# NCU08935 – Peroxisomal-coenzyme A synthetase in Neurospora crassa

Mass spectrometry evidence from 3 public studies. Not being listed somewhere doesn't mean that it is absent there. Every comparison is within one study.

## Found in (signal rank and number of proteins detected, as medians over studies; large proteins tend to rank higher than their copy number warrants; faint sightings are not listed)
conidia  rank 530 of 3600 (1 study)
mycelium  rank 540 of 3600 (1 study)
cultured cells  rank 680 of 3200 (2 studies, 490 to 880)